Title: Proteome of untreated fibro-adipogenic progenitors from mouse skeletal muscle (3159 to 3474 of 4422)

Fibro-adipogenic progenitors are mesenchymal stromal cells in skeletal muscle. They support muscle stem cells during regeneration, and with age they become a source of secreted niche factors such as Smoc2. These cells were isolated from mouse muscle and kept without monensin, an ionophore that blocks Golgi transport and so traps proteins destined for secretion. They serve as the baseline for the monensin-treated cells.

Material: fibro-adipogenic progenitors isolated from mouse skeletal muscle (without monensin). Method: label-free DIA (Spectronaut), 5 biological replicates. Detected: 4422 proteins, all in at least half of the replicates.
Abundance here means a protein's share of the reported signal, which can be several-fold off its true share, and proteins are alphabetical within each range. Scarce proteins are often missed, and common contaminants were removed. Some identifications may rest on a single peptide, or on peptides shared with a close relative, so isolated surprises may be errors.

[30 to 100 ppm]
gene name	accession	name
Abcc1	O35379	Multidrug resistance-associated protein 1
Agpat3	Q9D517	1-acyl-sn-glycerol-3-phosphate acyltransferase gamma
Agtrap	Q9WVK0	Type-1 angiotensin II receptor-associated protein
Ak6	Q8VCP8	Adenylate kinase isoenzyme 6
Ankle2	Q6P1H6	Ankyrin repeat and LEM domain-containing protein 2
Arhgap35	Q91YM2	Rho GTPase-activating protein 35
Atad3a	Q925I1	ATPase family AAA domain-containing protein 3A
Atl2	Q6PA06	Atlastin-2
Atp1b1	P14094	Sodium/potassium-transporting ATPase subunit beta-1
Bag2	Q91YN9	BAG family molecular chaperone regulator 2
Bet1l	O35153	BET1-like protein
Camk1	Q91YS8	Calcium/calmodulin-dependent protein kinase type 1
Casp6	O08738	Caspase-6
Ccdc12	Q8R344	Coiled-coil domain-containing protein 12
Ccdc97	Q9DBT3	Coiled-coil domain-containing protein 97
Ccn4	O54775	CCN family member 4
Cd151	O35566	CD151 antigen
Cdc42se2	Q8BGH7	CDC42 small effector protein 2
Cfap20	Q8BTU1	Cilia- and flagella-associated protein 20
Cfap418	Q3UJP5	Cilia- and flagella-associated protein 418
Chmp6	P0C0A3	Charged multivesicular body protein 6
Cirbp	P60824	Cold-inducible RNA-binding protein
Col16a1	Q8BLX7	Collagen alpha-1(XVI) chain
Commd7	Q8BG94	COMM domain-containing protein 7
Commd8	Q9CZG3	COMM domain-containing protein 8
Cpne2	P59108	Copine-2
Cstf3	Q99LI7	Cleavage stimulation factor subunit 3
Ctnnbl1	Q9CWL8	Beta-catenin-like protein 1
Cwc15	Q9JHS9	Spliceosome-associated protein CWC15 homolog
Dcbld2	Q91ZV3	Discoidin, CUB and LCCL domain-containing protein 2
Dgat1	Q9Z2A7	Diacylglycerol O-acyltransferase 1
Dnajc25	A2ALW5	DnaJ homolog subfamily C member 25
Dr1	Q91WV0	Protein Dr1
Eif1ax	Q8BMJ3	Eukaryotic translation initiation factor 1A, X-chromosomal
Endod1	Q8C522	Endonuclease domain-containing 1 protein
Entpd2	O55026	Ectonucleoside triphosphate diphosphohydrolase 2
Esf1	Q3V1V3	ESF1 homolog
Exoc1	Q8R3S6	Exocyst complex component 1
Exoc3	Q6KAR6	Exocyst complex component 3
Exosc3	Q7TQK4	Exosome complex component RRP40
Fads3	Q9JJE7	Fatty acid desaturase 3
Faf1	P54731	FAS-associated factor 1
Fam3a	Q9D8T0	Protein FAM3A
Fam50a	Q9WV03	Protein FAM50A
Fbxo6	Q9QZN4	F-box only protein 6
Flrt2	Q8BLU0	Leucine-rich repeat transmembrane protein FLRT2
Fnbp1	Q80TY0	Formin-binding protein 1
Frmd8	Q3UFK8	FERM domain-containing protein 8
Fzd1	O70421	Frizzled-1
Gadd45gip1	Q9CR59	Large ribosomal subunit protein mL64
Gcat	O88986	2-amino-3-ketobutyrate coenzyme A ligase, mitochondrial
Ggps1	Q9WTN0	Geranylgeranyl pyrophosphate synthase
Gna13	P27601	Guanine nucleotide-binding protein subunit alpha-13
Gosr2	O35166	Golgi SNAP receptor complex member 2
Gpd1l	Q3ULJ0	Glycerol-3-phosphate dehydrogenase 1-like protein
Gramd4	Q8CB44	GRAM domain-containing protein 4
Gsk3a	Q2NL51	Glycogen synthase kinase-3 alpha
Gsta3	P30115	Glutathione S-transferase A3
Gtf2i	Q9ESZ8	General transcription factor II-I
Hspa14	Q99M31	Heat shock 70 kDa protein 14
Hspa4l	P48722	Heat shock 70 kDa protein 4L
Hypk	Q9CR41	Huntingtin-interacting protein K
Ifi205a	Q8CGE8	Interferon-activable protein 205-A
Ifit1	Q64282	Antiviral innate immune response effector IFIT1
Ift25	Q9D6H2	Intraflagellar transport protein 25 homolog
Il1r1	P13504	Interleukin-1 receptor type 1
Isoc1	Q91V64	Isochorismatase domain-containing protein 1
Jag1	Q9QXX0	Protein jagged-1
Kpna1	Q60960	Importin subunit alpha-5
Lifr	P42703	Leukemia inhibitory factor receptor
Lsm14b	Q8CGC4	Protein LSM14 homolog B
Ltbp3	Q61810	Latent-transforming growth factor beta-binding protein 3
Luc7l	Q9CYI4	Putative RNA-binding protein Luc7-like 1
Man2b1	O09159	Lysosomal alpha-mannosidase
Mapkapk2	P49138	MAP kinase-activated protein kinase 2
Mbd3	Q9Z2D8	Methyl-CpG-binding domain protein 3
Mical2	Q8BML1	[F-actin]-monooxygenase MICAL2
Micu2	Q8CD10	Calcium uptake protein 2, mitochondrial
Mospd1	Q8VEL0	Motile sperm domain-containing protein 1
Mrpl1	Q99N96	Large ribosomal subunit protein uL1m
Mrpl9	Q99N94	Large ribosomal subunit protein bL9m
Mrps30	Q9D0G0	Large ribosomal subunit protein mL65
Mrps35	Q8BJZ4	Small ribosomal subunit protein mS35
Mrps7	Q80X85	Small ribosomal subunit protein uS7m
Msto1	Q2YDW2	Protein misato homolog 1
Myo7a	P97479	Unconventional myosin-VIIa
Naa30	Q8CES0	N-alpha-acetyltransferase 30
Ncoa5	Q91W39	Nuclear receptor coactivator 5
Ndufa3	Q9CQ91	NADH dehydrogenase [ubiquinone] 1 alpha subcomplex subunit 3
Ndufb6	Q3UIU2	NADH dehydrogenase [ubiquinone] 1 beta subcomplex subunit 6
Nectin1	Q9JKF6	Nectin-1
Ngly1	Q9JI78	Peptide-N(4)-(N-acetyl-beta-glucosaminyl)asparagine amidase
Nrbf2	Q8VCQ3	Nuclear receptor-binding factor 2
Nudt4	Q8R2U6	Diphosphoinositol polyphosphate phosphohydrolase 2
Nup107	Q8BH74	Nuclear pore complex protein Nup107
Nup43	P59235	Nucleoporin Nup43
Nxf1	Q99JX7	Nuclear RNA export factor 1
Papola	Q61183	Poly(A) polymerase alpha
Pdp1	Q3UV70	[Pyruvate dehydrogenase [acetyl-transferring]]-phosphatase 1, mitochondrial
Pfkm	P47857	ATP-dependent 6-phosphofructokinase, muscle type
Pigk	Q9CXY9	GPI-anchor transamidase
Pip4k2c	Q91XU3	Phosphatidylinositol 5-phosphate 4-kinase type-2 gamma
Pir	Q9D711	Pirin
Plcd1	Q8R3B1	1-phosphatidylinositol 4,5-bisphosphate phosphodiesterase delta-1
Plekha2	Q9ERS5	Pleckstrin homology domain-containing family A member 2
Plpp1	Q61469	Phospholipid phosphatase 1
Plrg1	Q922V4	Pleiotropic regulator 1
Plxnd1	Q3UH93	Plexin-D1
Pola1	P33609	DNA polymerase alpha catalytic subunit
Pold3	Q9EQ28	DNA polymerase delta subunit 3
Polr2a	P08775	DNA-directed RNA polymerase II subunit RPB1
Polr2l	P62876	DNA-directed RNA polymerases I, II, and III subunit RPABC5
Ppp1r11	Q8K1L5	E3 ubiquitin-protein ligase PPP1R11
Ppt1	O88531	Palmitoyl-protein thioesterase 1
Prkab1	Q9R078	5'-AMP-activated protein kinase subunit beta-1
Ptgis	O35074	Prostacyclin synthase
Ptpn9	O35239	Tyrosine-protein phosphatase non-receptor type 9
Pycr1	Q922W5	Pyrroline-5-carboxylate reductase 1, mitochondrial
Q9CWU4	Q9CWU4	UPF0690 protein C1orf52 homolog
Rad21	Q61550	Double-strand-break repair protein rad21 homolog
Rbm12	Q8R4X3	RNA-binding protein 12
Rbm26	Q6NZN0	RNA-binding protein 26
Rilpl1	Q9JJC6	RILP-like protein 1
Rps6kb1	Q8BSK8	Ribosomal protein S6 kinase beta-1
Sc5d	O88822	Lathosterol oxidase
Scfd2	Q8BTY8	Sec1 family domain-containing protein 2
Sema7a	Q9QUR8	Semaphorin-7A
Serpinc1	P32261	Antithrombin-III
Sh3pxd2a	O89032	SH3 and PX domain-containing protein 2A
Sil1	Q9EPK6	Nucleotide exchange factor SIL1
Sirpa	P97797	Tyrosine-protein phosphatase non-receptor type substrate 1
Smad4	P97471	Mothers against decapentaplegic homolog 4
Smap2	Q7TN29	Stromal membrane-associated protein 2
Sord	Q64442	Sorbitol dehydrogenase
Src	P05480	Proto-oncogene tyrosine-protein kinase Src
Srgap1	Q91Z69	SLIT-ROBO Rho GTPase-activating protein 1
Stambpl1	Q76N33	AMSH-like protease
Stard4	Q99JV5	StAR-related lipid transfer protein 4
Stat5b	P42232	Signal transducer and activator of transcription 5B
Stx6	Q9JKK1	Syntaxin-6
Sympk	Q80X82	Symplekin
Taok1	Q5F2E8	Serine/threonine-protein kinase TAO1
Tbc1d13	Q8R3D1	TBC1 domain family member 13
Tmf1	B9EKI3	TATA element modulatory factor
Tnfaip2	Q61333	Tumor necrosis factor alpha-induced protein 2
Tnfrsf1b	P25119	Tumor necrosis factor receptor superfamily member 1B
Tnpo2	Q99LG2	Transportin-2
Trappc12	Q8K2L8	Trafficking protein particle complex subunit 12
Trappc5	Q9CQA1	Trafficking protein particle complex subunit 5
Trir	Q9D735	Telomerase RNA component interacting RNase
Tspan14	Q8QZY6	Tetraspanin-14
Tsr1	Q5SWD9	Pre-rRNA-processing protein TSR1 homolog
Ube2o	Q6ZPJ3	(E3-independent) E2 ubiquitin-conjugating enzyme UBE2O
Usp10	P52479	Ubiquitin carboxyl-terminal hydrolase 10
Usp39	Q3TIX9	Ubiquitin carboxyl-terminal hydrolase 39
Vamp7	P70280	Vesicle-associated membrane protein 7
Vps16	Q920Q4	Vacuolar protein sorting-associated protein 16 homolog
Vps4a	Q8VEJ9	Vacuolar protein sorting-associated protein 4A
Wdr18	Q4VBE8	WD repeat-containing protein 18
Ylpm1	Q9R0I7	YLP motif-containing protein 1
Yy1	Q00899	Transcriptional repressor protein YY1
Zc3h11a	Q6NZF1	Zinc finger CCCH domain-containing protein 11A
Zdhhc3	Q8R173	Palmitoyltransferase ZDHHC3
Zfyve16	Q80U44	Zinc finger FYVE domain-containing protein 16

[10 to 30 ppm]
gene name	accession	name
Abhd4	Q8VD66	(Lyso)-N-acylphosphatidylethanolamine lipase
Acox1	Q9R0H0	Peroxisomal acyl-coenzyme A oxidase 1
Agpat4	Q8K4X7	1-acyl-sn-glycerol-3-phosphate acyltransferase delta
Aifm2	Q8BUE4	Ferroptosis suppressor protein 1
Anln	Q8K298	Anillin
Arhgef12	Q8R4H2	Rho guanine nucleotide exchange factor 12
As3mt	Q91WU5	Arsenite methyltransferase
Atg16l1	Q8C0J2	Autophagy-related protein 16-1
Bcl7c	O08664	B-cell CLL/lymphoma 7 protein family member C
Bid	P70444	BH3-interacting domain death agonist
Bmp2k	Q91Z96	BMP-2-inducible protein kinase
Bop1	P97452	Ribosome biogenesis protein BOP1
Brix1	Q9DCA5	Ribosome biogenesis protein BRX1 homolog
C1galt1	Q9JJ06	Glycoprotein-N-acetylgalactosamine 3-beta-galactosyltransferase 1
C1ra	Q8CG16	Complement C1r-A subcomponent
Cand2	Q6ZQ73	Cullin-associated NEDD8-dissociated protein 2
Cbr4	Q91VT4	3-oxoacyl-[acyl-carrier-protein] reductase
Cc2d1a	Q8K1A6	Coiled-coil and C2 domain-containing protein 1A
Cc2d1b	Q8BRN9	Coiled-coil and C2 domain-containing protein 1B
Ccdc50	Q810U5	Coiled-coil domain-containing protein 50
Cdc23	Q8BGZ4	Cell division cycle protein 23 homolog
Cdkn2aip	Q8BI72	CDKN2A-interacting protein
Cdr2l	A2A6T1	Cerebellar degeneration-related protein 2-like
Chm	Q9QXG2	Rab proteins geranylgeranyltransferase component A 1
Ciapin1	Q8WTY4	Anamorsin
Clasp2	Q8BRT1	CLIP-associating protein 2
Clcc1	Q99LI2	Chloride channel CLIC-like protein 1
Cog5	Q8C0L8	Conserved oligomeric Golgi complex subunit 5
Cpe	Q00493	Carboxypeptidase E
Cpsf7	Q8BTV2	Cleavage and polyadenylation specificity factor subunit 7
Crat	P47934	Carnitine O-acetyltransferase
Crim1	Q9JLL0	Cysteine-rich motor neuron 1 protein
Crnkl1	P63154	Crooked neck-like protein 1
Csgalnact1	Q8BJQ9	Chondroitin sulfate N-acetylgalactosaminyltransferase 1
Csnk1d	Q9DC28	Casein kinase I isoform delta
Ctbp2	P56546	C-terminal-binding protein 2
D17h6s53e	Q9Z1R4	Uncharacterized protein C6orf47 homolog
Dap3	Q9ER88	Small ribosomal subunit protein mS29
Dhx29	Q6PGC1	ATP-dependent RNA helicase DHX29
Diaph1	O08808	Protein diaphanous homolog 1
Dnajc5	P60904	DnaJ homolog subfamily C member 5
Efl1	Q8C0D5	Elongation factor-like GTPase 1
Efr3a	Q8BG67	Protein EFR3 homolog A
Eif1b	Q9CXU9	Eukaryotic translation initiation factor 1b
Emc3	Q99KI3	ER membrane protein complex subunit 3
Epn1	Q80VP1	Epsin-1
Exog	Q8C163	Nuclease EXOG, mitochondrial
Ezr	P26040	Ezrin
Fam91a1	Q3UVG3	Protein FAM91A1
Fbxl20	Q9CZV8	F-box/LRR-repeat protein 20
Fdft1	P53798	Squalene synthase
Fer	P70451	Tyrosine-protein kinase Fer
Fez2	Q6TYB5	Fasciculation and elongation protein zeta-2
Fntb	Q8K2I1	Protein farnesyltransferase subunit beta
Gltp	Q9JL62	Glycolipid transfer protein
Gmpr2	Q99L27	GMP reductase 2
Grwd1	Q810D6	Glutamate-rich WD repeat-containing protein 1
Gtf2f2	Q8R0A0	General transcription factor IIF subunit 2
Hdac7	Q8C2B3	Histone deacetylase 7
Hddc2	Q3SXD3	5'-deoxynucleotidase HDDC2
Hmgcs2	P54869	Hydroxymethylglutaryl-CoA synthase, mitochondrial
Igfbp5	Q07079	Insulin-like growth factor-binding protein 5
Iigp1	Q9QZ85	Interferon-inducible GTPase 1
Ilkap	Q8R0F6	Integrin-linked kinase-associated serine/threonine phosphatase 2C
Kif1a	P33173	Kinesin-like protein KIF1A
Larp7	Q05CL8	La-related protein 7
Lrrfip2	Q91WK0	Leucine-rich repeat flightless-interacting protein 2
Luc7l3	Q5SUF2	Luc7-like protein 3
Maco1	Q7TQE6	Macoilin
Map2k3	O09110	Dual specificity mitogen-activated protein kinase kinase 3
Mapre3	Q6PER3	Microtubule-associated protein RP/EB family member 3
Mccc2	Q3ULD5	Methylcrotonoyl-CoA carboxylase beta chain, mitochondrial
Med20	Q9R0X0	Mediator of RNA polymerase II transcription subunit 20
Mphosph10	Q810V0	U3 small nucleolar ribonucleoprotein protein MPP10
Mre11	Q61216	Double-strand break repair protein MRE11
Mrfap1	Q9CQL7	MORF4 family-associated protein 1
Mrpl4	Q9DCU6	Large ribosomal subunit protein uL4m
Mrpl47	Q8K2Y7	Large ribosomal subunit protein uL29m
Mrpl49	Q9CQ40	Large ribosomal subunit protein mL49
Mrps17	Q9CQE3	Small ribosomal subunit protein uS17m
Mrps25	Q9D125	Small ribosomal subunit protein mS25
Mrps31	Q61733	Small ribosomal subunit protein mS31
Mtm1	Q9Z2C5	Myotubularin
Myd88	P22366	Myeloid differentiation primary response protein MyD88
Naa10	Q9QY36	N-alpha-acetyltransferase 10
Nadk	P58058	NAD kinase
Nectin3	Q9JLB9	Nectin-3
Nop14	Q8R3N1	Nucleolar protein 14
Npepl1	Q6NSR8	Probable aminopeptidase NPEPL1
Nsa2	Q9CR47	Ribosome biogenesis protein NSA2 homolog
Nub1	P54729	NEDD8 ultimate buster 1
Ocrl	Q6NVF0	Inositol polyphosphate 5-phosphatase OCRL
Osbpl11	Q8CI95	Oxysterol-binding protein-related protein 11
Pbk	Q9JJ78	Lymphokine-activated killer T-cell-originated protein kinase
Pccb	Q99MN9	Propionyl-CoA carboxylase beta chain, mitochondrial
Pclaf	Q9CQX4	PCNA-associated factor
Pelo	Q80X73	Protein pelota homolog
Phactr4	Q501J7	Phosphatase and actin regulator 4
Pip4k2b	Q80XI4	Phosphatidylinositol 5-phosphate 4-kinase type-2 beta
Polr2c	P97760	DNA-directed RNA polymerase II subunit RPB3
Ppm1f	Q8CGA0	Protein phosphatase 1F
Ppp3cb	P48453	Serine/threonine-protein phosphatase 2B catalytic subunit beta isoform
Ppwd1	Q8CEC6	Peptidylprolyl isomerase domain and WD repeat-containing protein 1
Ptprm	P28828	Receptor-type tyrosine-protein phosphatase mu
Pxk	Q8BX57	PX domain-containing protein kinase-like protein
Rabggta	Q9JHK4	Geranylgeranyl transferase type-2 subunit alpha
Rabl6	Q5U3K5	Rab-like protein 6
Rbm19	Q8R3C6	Probable RNA-binding protein 19
Rbm22	Q8BHS3	Pre-mRNA-splicing factor RBM22
Ric8a	Q3TIR3	Chaperone Ric-8A
Ripor1	Q68FE6	Rho family-interacting cell polarization regulator 1
Rnf40	Q3U319	E3 ubiquitin-protein ligase BRE1B
Rrp12	Q6P5B0	RRP12-like protein
Rsl24d1	Q99L28	Probable ribosome biogenesis protein RLP24
Rsrc1	Q9DBU6	Serine/Arginine-related protein 53
Rtf1	A2AQ19	RNA polymerase-associated protein RTF1 homolog
Rufy1	Q8BIJ7	RUN and FYVE domain-containing protein 1
S100b	P50114	Protein S100-B
Seh1l	Q8R2U0	Nucleoporin SEH1
Sema4c	Q64151	Semaphorin-4C
Sik3	Q6P4S6	Serine/threonine-protein kinase SIK3
Slx9	P58468	Ribosome biogenesis protein SLX9 homolog
Smoc2	Q8CD91	SPARC-related modular calcium-binding protein 2
Smpdl3a	P70158	Cyclic GMP-AMP phosphodiesterase SMPDL3A
Smtn	Q921U8	Smoothelin
Snapin	Q9Z266	SNARE-associated protein Snapin
Spats2	Q8K1N4	Spermatogenesis-associated serine-rich protein 2
Stk38	Q91VJ4	Serine/threonine-protein kinase 38
Tapt1	Q4VBD2	Transmembrane anterior posterior transformation protein 1
Tbk1	Q9WUN2	Serine/threonine-protein kinase TBK1
Tmem192	Q9CXT7	Transmembrane protein 192
Tpmt	O55060	Thiopurine S-methyltransferase
Tradd	Q3U0V2	Tumor necrosis factor receptor type 1-associated DEATH domain protein
Trappc11	B2RXC1	Trafficking protein particle complex subunit 11
Trip6	Q9Z1Y4	Thyroid receptor-interacting protein 6
Tssc4	Q9JHE7	U5 small nuclear ribonucleoprotein TSSC4
Ttyh3	Q6P5F7	Protein tweety homolog 3
Tut7	Q5BLK4	Terminal uridylyltransferase 7
U2af1	Q9D883	Splicing factor U2AF 35 kDa subunit
Ube2b	P63147	Ubiquitin-conjugating enzyme E2 B
Ube2f	Q9CY34	NEDD8-conjugating enzyme UBE2F
Ublcp1	Q8BGR9	Ubiquitin-like domain-containing CTD phosphatase 1
Ubtd1	Q91WB7	Ubiquitin domain-containing protein 1
Urod	P70697	Uroporphyrinogen decarboxylase
Utp20	Q5XG71	Small subunit processome component 20 homolog
Wac	Q924H7	WW domain-containing adapter protein with coiled-coil
Wdfy2	Q8BUB4	WD repeat and FYVE domain-containing protein 2
Wdr48	Q8BH57	WD repeat-containing protein 48
Wdr5	P61965	WD repeat-containing protein 5
Wdr6	Q99ME2	tRNA (34-2'-O)-methyltransferase regulator WDR6
Wipi1	Q8R3E3	WD repeat domain phosphoinositide-interacting protein 1
Zfp36l2	P23949	mRNA decay activator protein ZFP36L2